# VIT_18s0122g00960 – Glyceraldehyde-3-phosphate dehydrogenase in Vitis vinifera

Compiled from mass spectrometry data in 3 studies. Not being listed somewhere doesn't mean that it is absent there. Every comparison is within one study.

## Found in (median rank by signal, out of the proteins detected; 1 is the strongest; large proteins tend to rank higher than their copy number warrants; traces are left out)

leaf; rank 10 of 2900 (1 study)
leaf (Vitis vinifera with Grapevine red blotch virus); rank 11 of 3000 (1 study)
young leaf; rank 16 of 2400 (1 study)
young leaf (Vitis vinifera with Grapevine red blotch virus); rank 19 of 2400 (1 study)
leaf petiole (Vitis vinifera with Grapevine red blotch virus); rank 130 of 4000 (1 study)
leaf petiole; rank 140 of 3900 (1 study)
berry skin (Vitis vinifera with Vitis berlandieri with Vitis riparia); rank 190 of 1000 (1 study)
berry skin; rank 280 of 1000 (1 study)
berry mesocarp; rank 420 of 1400 (1 study)
berry skin (Vitis vinifera with Vitis labrusca); rank 480 of 820 (1 study)

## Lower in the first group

veraison vs pre-veraison, in berry mesocarp of Niagara Rosada grapevine: 2.4x (n=3)
post-veraison vs pre-veraison, in berry mesocarp of Niagara Rosada grapevine: 3.5x (n=3)